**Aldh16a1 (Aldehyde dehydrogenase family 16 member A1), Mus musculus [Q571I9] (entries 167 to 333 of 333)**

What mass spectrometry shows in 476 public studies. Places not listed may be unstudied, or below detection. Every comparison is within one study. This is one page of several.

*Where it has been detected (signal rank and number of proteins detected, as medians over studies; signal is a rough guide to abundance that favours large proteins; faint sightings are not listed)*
cardiac endothelial cells  rank 1500 of 2100 (1 study)
skin fibroblasts  rank 2400 of 5400 (1 study)
activated T cells  rank 1500 of 2300 (1 study)
macrophages  rank 2400 of 5500 (2 studies, 1400 to 3400)
calvaria  rank 2200 of 4600 (1 study)
lens  rank 1800 of 3100 (2 studies, 1600 to 2000)
fetal liver HSPCs  rank 2000 of 3800 (1 study)
bEnd.3 cells  rank 2400 of 5300 (2 studies, 2200 to 2700)
subcutaneous adipose tissue  rank 3100 of 8700 (1 study)
visceral adipose tissue  rank 3100 of 8700 (1 study)
primary hepatocytes  rank 2300 of 4900 (2 studies, 2300 to 2400)
gonadal white adipocytes  rank 2900 of 7600 (1 study)
ovary  rank 2800 of 6900 (2 studies)
midbrain  rank 2400 of 5100 (1 study)
CLU177 cells  rank 2200 of 4100 (1 study)
pelvis  rank 2700 of 6100 (1 study)
quadriceps muscle  rank 2200 of 4000 (1 study)
ML-1 cells  rank 2900 of 7000 (1 study)
retina  rank 3000 of 7300 (3 studies, 2400 to 5200)
brain endothelial cells  rank 3000 of 7200 (1 study)
MH22a cells  rank 2800 of 6300 (1 study)
pancreatic cancer organoids  rank 2500 of 5100 (1 study)
retinal progenitor cells  rank 2500 of 4700 (1 study)
thoracic aorta  rank 3200 of 7900 (1 study)
neural progenitor cells  rank 2500 of 4600 (2 studies, 1500 to 3500)
sciatic nerve  rank 3100 of 7000 (3 studies, 3000 to 4000)
femur  rank 2900 of 6200 (1 study)
epididymal white adipose tissue  rank 2900 of 6200 (3 studies, 2400 to 3300)
intestinal crypts  rank 2300 of 3800 (2 studies, 1800 to 2800)
spinal cord stem cell cultures  rank 3300 of 7700 (1 study)
LM3 cells  rank 2900 of 5800 (1 study)
brown adipose tissue  rank 2600 of 4700 (7 studies, 830 to 3200)
right atrium  rank 2800 of 5500 (2 studies, 2700 to 2900)
Hoxb8 progenitor cells  rank 2600 of 4800 (1 study)
spinal cord neural stem cells  rank 2800 of 5400 (1 study)
lung fibroblasts  rank 3200 of 7100 (1 study)
heart  rank 2700 of 5100 (10 studies, middle half 2600 to 3200)
kidney glomerulus  rank 3600 of 8800 (1 study)
pancreatic epithelial cells  rank 2900 of 5400 (1 study)
granulosa cells  rank 2200 of 3200 (1 study)
liver-recruited macrophages  rank 2700 of 4600 (1 study)
skeletal muscle  rank 3200 of 6500 (3 studies, 2700 to 4300)
adipose tissue  rank 3200 of 6500 (1 study)
cardiac outflow tract  rank 3200 of 6200 (1 study)
pancreatic cancer cells  rank 3400 of 7100 (1 study)
left atrium  rank 3000 of 5300 (2 studies, 2700 to 3200)
kidney medullary cells  rank 2600 of 4200 (1 study)
primary neurons  rank 3900 of 9200 (1 study)
Hepa 1-6 cells  rank 3200 of 6100 (2 studies, 3100 to 3400)
embryonic cerebral cortex  rank 3200 of 6200 (2 studies, 2800 to 3700)
submandibular gland  rank 2500 of 3600 (1 study)
sublingual gland  rank 2700 of 3900 (1 study)
spinal cord  rank 3600 of 6900 (1 study)
left ventricle  rank 3100 of 5000 (2 studies, 3000 to 3100)
heart left ventricle  rank 3100 of 5100 (1 study)
pancreatic islets  rank 4000 of 8400 (3 studies, 2000 to 4900)
Neuro-2a cells  rank 3600 of 6900 (3 studies, 820 to 5100)
diaphragm  rank 3500 of 6100 (1 study)
colon epithelium (Mus musculus with Citrobacter rodentium)  rank 3600 of 6300 (1 study)
forebrain  rank 4200 of 7600 (1 study)
LLC cells  rank 3700 of 5500 (1 study)
E0771 cells  rank 3900 of 6000 (1 study)
MIN6 cells  rank 4700 of 8300 (1 study)
cerebellum  rank 4100 of 6000 (1 study)
hypothalamus  rank 4100 of 6200 (2 studies, 3900 to 4300)
pluripotent stem cells  rank 4400 of 7000 (1 study)
cerebral cortex  rank 4700 of 7700 (2 studies, 4400 to 5100)
hippocampus  rank 5200 of 8400 (1 study)
brain  rank 5200 of 7600 (4 studies, 2100 to 6800)
dorsal root ganglion  rank 5600 of 8800 (2 studies, 5400 to 5900)
hepatoma cells  rank 5600 of 8600 (1 study)

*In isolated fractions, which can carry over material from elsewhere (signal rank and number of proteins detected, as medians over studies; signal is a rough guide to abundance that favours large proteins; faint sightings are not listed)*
RAW264.7 osteoclast-like cells, extracellular vesicles  rank 77 of 610 (1 study)
liver, extracellular vesicles  rank 180 of 1400 (1 study)
placenta, extracellular vesicles  rank 200 of 1200 (1 study)
small intestine, extracellular vesicles  rank 230 of 900 (1 study)
bone marrow, cytoplasm  rank 840 of 7300 (1 study)
bone marrow neutrophils, neutrophil extracellular traps  rank 750 of 4600 (1 study)
MH-S cells, extracellular vesicles  rank 730 of 4300 (1 study)
liver, cytoplasm  rank 910 of 6600 (1 study)
J774 macrophages, light membranes  rank 640 of 3100 (1 study)
intestinal organoids, mitochondria  rank 640 of 2700 (1 study)
mesothelial cells, cytosol  rank 870 of 4200 (1 study)
bone marrow neutrophils, neutrophil extracellular traps (Mus musculus with SFTS virus)  rank 1000 of 4200 (1 study)
liver, membranes  rank 950 of 3500 (1 study)
cancer-associated fibroblasts, culture medium  rank 970 of 3400 (1 study)
embryonic stem cells, nucleus  rank 1100 of 4200 (1 study)
stem cells, chromatin  rank 1200 of 4300 (1 study)
liver, nuclear extract  rank 1600 of 6500 (1 study)
gonadal white adipocytes, culture medium  rank 1800 of 6900 (1 study)
C2C12 cells, cytoplasm  rank 2000 of 6900 (1 study)

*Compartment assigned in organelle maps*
cytosol  E14TG2a cells, RAW264.7 cells
cytoplasm  liver

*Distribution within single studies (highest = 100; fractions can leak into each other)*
right atrium 100, left atrium 73, left ventricle 27, right ventricle 21
liver 100, kidney 59, brain 15
spleen 100, thymus 69, lung 34
8-cell embryo 100, 4-cell embryo 99, late 2-cell embryo 97, MII oocytes 91, down to blastocyst 44
liver 100, kidney 62, brain 24
bone marrow 100, spleen 93, small intestine 88, large intestine 67, down to brain 13
paw skin 100, sciatic nerve 40, dorsal root ganglion 24, dorsal spinal cord 17
fractions of neural stem cells: cytosol 100, whole 52, nucleus 20
fractions of 4T1 cells: 2800 g pellet 100, small extracellular vesicles 83, large extracellular vesicles 72, blebbisomes 22, down to motile vesicles 10

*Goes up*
mTOR inhibitor (5 days) vs normal E4.5, in single pre-implantation mouse embryos: 1.6x (n=4)
medium from Atg7 knockout adipocytes vs medium from wild type adipocytes, both on high-fat diet, in medium conditioned for 24 h by gonadal white adipose tissue adipocytes from high-fat-diet-fed mice: 1.5x (n=4)
heterozygous Chchd10 mutant knock-in vs wild type, in heart tissue of mice: 1.5x (n=4)
day 4 neutrophils vs day 0 progenitors, control cells, in neutrophils differentiated from mouse Hoxb8 cells for 4 days vs mouse Hoxb8 cell-derived progenitors, before differentiation: 1.8x (n=3)
differentiated enterocyte-like state (Wnt inhibition with IWP-2) vs crypt-like state (Wnt stimulation with CHIR99021), in mini-gut organoids grown from mouse Lgr5+ intestinal stem cells in Matrigel: 3.4x (n=3)
differentiated enterocyte-like state (Wnt inhibition with IWP-2) vs crypt-like state (Wnt stimulation with CHIR99021), in culture medium of mini-gut organoids grown from mouse Lgr5+ intestinal stem cells: 2.6x (n=2)
differentiated (Wnt inhibition, IWP-2) vs crypt-like (Wnt stimulation, CHIR99021), in mini-gut organoids grown in Matrigel from mouse Lgr5+ intestinal stem cells: 3.5x (n=3)
4F mini-oocytes (day 21) vs in vivo fully grown oocytes, in oocyte-like cells (mini-oocytes) induced in culture from mouse embryonic stem cells vs fully grown oocytes collected from ovaries of mice: 2.1x (n=3)
8F mini-oocytes (day 21) vs in vivo fully grown oocytes, in oocyte-like cells (mini-oocytes) induced in culture from mouse embryonic stem cells vs fully grown oocytes collected from ovaries of mice: 2.1x (n=3)
cycloheximide vs control, in mouse NIH/3T3 fibroblasts: 1.6x (n=4)
beta-cell Vps41 knockout vs floxed control, in pancreatic islets of female mice: 2.4x (n=3)
24 h 2D culture of primary hepatocytes vs whole liver, in primary hepatocytes isolated from liver of adult male C57BL/6NTac mice and 2D-cultured vs liver of adult male C57BL/6NTac mice: 2.7x (n=8)
Pkp2 conditional knockout vs control, in right ventricle of mice: 1.4x (n=5)

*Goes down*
trametinib plus nintedanib (7 days) vs untreated, in secreted proteins in concentrated culture supernatant of mouse 9091 pancreatic cancer cells: 1.6x (n=3)
TLR9 ligand added vs none, in wild-type B cells stimulated with anti-IgM and anti-CD40, in splenic CD23+ B cells from mice, purified and stimulated in vitro: 1.7x (n=4)
TLR9 ligand added vs none, in Rock1 knockout B cells stimulated with anti-IgM and anti-CD40, in splenic CD23+ B cells from mice, purified and stimulated in vitro: 1.7x (n=4)
blastocyst vs full-grown oocyte, in blastocysts from C57BL/6J female x PWK/PhJ male mice, cultured in vitro from 8-cell embryos vs full-grown oocytes of C57BL/6J female mice: 1.6x (n=2)
4 weeks vs 1 week of age, in brain of C57BL/6J mice: 1.7x (n=9)
diet-induced obesity (high-fat diet) vs normal chow control, in brown adipose tissue of adult male C57BL/6J mice: 1.6x (n=6)
wild-type C. rodentium-attached cells (6 dpi) vs uninfected, in EpCAM+ colonic epithelial cells sorted from distal colon of C57BL/6 mice: 1.9x (n=3)
CRM12 C. rodentium-attached cells (6 dpi) vs uninfected, in EpCAM+ colonic epithelial cells sorted from distal colon of C57BL/6 mice: 1.7x (n=3)
C. rodentium-attached vs non-attached cells, wild-type infection at 6 dpi, in EpCAM+ colonic epithelial cells sorted from distal colon of C57BL/6 mice: 1.6x (n=3)
C. rodentium-attached vs non-attached cells, CRM12 infection at 6 dpi, in EpCAM+ colonic epithelial cells sorted from distal colon of C57BL/6 mice: 1.7x (n=3)
CYLD-deficient vs wild-type, day 3 of reprogramming, in mouse embryonic fibroblasts and early iPSC colonies during reprogramming with Yamanaka factors: 1.8x (n=3)
CYLD-deficient vs wild-type, day 4 of reprogramming, in mouse embryonic fibroblasts and early iPSC colonies during reprogramming with Yamanaka factors: 2.2x (n=3)
72 h of epiblast-like cell induction vs untreated, in mouse embryonic stem cells (E14TG2a) differentiated towards epiblast-like cells: 1.7x (n=4)
serum/LIF steady state vs 2iL ground state, in mouse E14Tg2a embryonic stem cells: 1.9x (n=3)
epiblast-like stem cells (72 h) vs 2iL ground state, in mouse E14Tg2a embryonic stem cells: 1.9x (n=3)
2iL to serum/LIF for 3 days vs 2iL, in mouse E14Tg2a embryonic stem cells: 1.5x (n=3)
2iL to serum/LIF for 7 days vs 2iL, in mouse E14Tg2a embryonic stem cells: 1.6x (n=3)
72 h vs 0 h, in mouse embryonic stem cell-derived gastruloids: 1.5x (n=3)
LPS (24 h) vs untreated, in MARCKS knockout cells, in immortalized mouse macrophages with CRISPR MARCKS knockout: 1.5x (n=3)
wild-type Citrobacter rodentium infection vs uninfected, in intestinal epithelial cells isolated from the colon of mice: 1.3x (n=2)
unilateral ureteral obstruction vs sham operation, in kidney of adult mice: 1.6x (n=5)
cold (5 °C) vs thermoneutral (30 °C), 3 weeks, in liver of male C57BL/6J mice: 1.5x (n=8)
hepatocyte-specific Atg7 knockout vs control, in cytoplasmic fraction of livers from 3-month-old C57BL/6 mice: 1.6x
osmotic stress (sucrose 450 mosm/L, 24 h) vs control medium, both mock transfected, in mouse embryonic fibroblast (MEF) cells: 1.6x (n=5)
osmotic stress (sucrose 450 mosm/L, 24 h) vs control medium, both Bpgm knockdown, in mouse embryonic fibroblast (MEF) cells: 1.8x (n=5)
Ndufs4 knockout vs non-targeting control, in allograft tumors of mouse melanoma cells grown in C57BL/6 mice: 1.4x (n=4)
monocytic MDSC vs TAM, in purified monocytic myeloid-derived suppressor cells differentiated ex vivo from bone marrow of C57BL/6 mice vs ex vivo differentiated bone marrow-derived myeloid cells of C57BL/6 mice cultured in B16F0-MCSF conditioned medium: 12x (n=3)
P0 vs E17, in neocortex lysate of CD-1 mice: 2.2x (n=3)
zygotene vs leptotene spermatocytes, in sorted male germ cells from mouse testis: 1.5x (n=3)

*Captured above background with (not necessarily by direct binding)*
TRF2 ChIP vs IgG ChIP, in ChIP pull-downs of crosslinked chromatin from mouse R1E embryonic stem cells: quantified only in TRF2 ChIP (n=4)
APEX2-CCNF biotinylation with biotin-phenol vs without biotin-phenol, in streptavidin pull-downs from mouse N2a cells stably expressing myc-APEX2-CCNF: quantified only in with biotin-phenol (n=3)

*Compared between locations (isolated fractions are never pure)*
MoVes vs small EVs, in extracellular vesicles from mouse 4T1 breast cancer cells: 6.3x lower (n=3)
MoVes vs large EVs, in extracellular vesicles from mouse 4T1 breast cancer cells: 7.1x lower (n=3)
kidney vs brain, in Mus musculus: 3.8x higher (n=2)
kidney vs brain, in Mus musculus: 2.6x higher (n=2)
kidney vs liver, ZT4, in Mus musculus nuclear extract: 2.3x lower (n=3)
kidney vs liver, ZT7, in Mus musculus nuclear extract: 1.6x lower (n=3)
left atrium vs left ventricle, in heart tissue of mice: 2.5x higher (n=3)
liver vs brain, in Mus musculus: 6.5x higher (n=2)
liver vs brain, in Mus musculus: 4.2x higher (n=2)
lung vs liver, in Mus musculus membranes: 3.1x lower (n=3)
lung vs liver, ZT7, in Mus musculus nuclear extract: 3.3x lower (n=3)
lung vs liver, ZT10, in Mus musculus nuclear extract: 5.2x lower (n=3)
nucleus vs whole cell input, in mouse neural stem cells: 2.7x lower (n=4)
nucleus vs cytosol, in mouse neural stem cells: 5.2x lower (n=4)
sorted mast cells vs total peritoneal exudate cells, in Mus musculus: 1.9x higher (n=6)
pDC vs cDC1, in Mus musculus: 1.6x lower (n=4)
pDC vs cDC2, in Mus musculus: 1.6x lower (n=4)
podocytes vs endothelial cells, in Mus musculus: 2.1x higher (n=5)
right atrium vs right ventricle, in heart tissue of mice: 4.8x higher (n=3)
TIS vs parental cell lysate, in Mus musculus T-cell blasts: 1.8x higher (n=3)
thymus vs spleen, in Mus musculus: 1.7x lower (n=3)

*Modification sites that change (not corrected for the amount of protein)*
S538 phosphorylation (Q571I9): HBSS starvation (1 h) vs fed DMEM, in ULK1-re-expressing cells, in ULK1/ULK2 double knockout mouse embryonic fibroblasts: 1.5x higher (n=5)